## VAMP5, Vesicle associated membrane protein 5, Canis lupus

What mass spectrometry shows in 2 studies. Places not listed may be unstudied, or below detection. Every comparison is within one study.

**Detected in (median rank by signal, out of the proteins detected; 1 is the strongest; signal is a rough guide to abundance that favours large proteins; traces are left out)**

* endothelial colony-forming cells  #2300 of 7200 (1 study)

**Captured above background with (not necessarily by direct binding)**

* claudin 14 pull-down vs GFP alone, in anti-GFP pull-downs from MDCK-C7 cells expressing tagged human claudins or GFP: 3.5-fold (n=4)
* claudin 18.1 pull-down vs GFP alone, in anti-GFP pull-downs from MDCK-C7 cells expressing tagged human claudins or GFP: 3.2-fold (n=4)
* claudin 18.2 pull-down vs GFP alone, in anti-GFP pull-downs from MDCK-C7 cells expressing tagged human claudins or GFP: 2.6-fold (n=4)
* claudin 24 pull-down vs GFP alone, in anti-GFP pull-downs from MDCK-C7 cells expressing tagged human claudins or GFP: 3.5-fold (n=4)
* claudin 9 pull-down vs GFP alone, in anti-GFP pull-downs from MDCK-C7 cells expressing tagged human claudins or GFP: 3.6-fold (n=4)